non-specific serine/threonine protein kinase (LOC100816859) in Glycine max [A0A0R0JFP2]

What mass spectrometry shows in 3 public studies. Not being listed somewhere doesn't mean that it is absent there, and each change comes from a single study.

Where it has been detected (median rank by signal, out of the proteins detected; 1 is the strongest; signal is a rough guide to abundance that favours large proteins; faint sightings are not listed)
seed; no. 890 of 3500 (1 study)
root; no. 1700 of 5500 (1 study)
alternative protein food; no. 2200 of 4300 (1 study)